RCC1, Uncharacterized protein in Gallus gallus

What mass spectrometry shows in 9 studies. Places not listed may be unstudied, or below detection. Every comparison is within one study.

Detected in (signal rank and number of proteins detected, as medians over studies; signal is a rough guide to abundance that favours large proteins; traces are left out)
DT40 cells | #400 of 5100 (2 studies, 210 to 590)
chondrogenic micromass culture | #580 of 5900 (1 study)
brain | #900 of 6300 (1 study)
breast muscle | #780 of 1300 (1 study)
midbrain | #2000 of 5800 (1 study)
liver | #2100 of 5300 (1 study)
bursa of Fabricius (Gallus gallus with Reticuloendotheliosis virus) | #2400 of 5600 (1 study)

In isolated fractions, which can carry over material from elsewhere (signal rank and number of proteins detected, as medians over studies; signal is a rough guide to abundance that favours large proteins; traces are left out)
DT40 cells, chromatin | #130 of 4200 (1 study)

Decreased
chondrogenic micromass cultures from chicken embryonic limb bud chondroprogenitor cells; day 15 vs day 1 of chondrogenic culture: 1.9× (n=3)
chondrogenic micromass cultures from chicken embryonic limb bud chondroprogenitor cells; day 6 vs day 1 of chondrogenic culture: 1.5× (n=3)

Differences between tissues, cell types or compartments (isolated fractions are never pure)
Gallus gallus embryo cells; migrasomes (collagen) vs cell body: 2.2× lower (n=3)
Gallus gallus embryo cells; migrasomes (trypsin) vs cell body: 2.3× lower (n=2)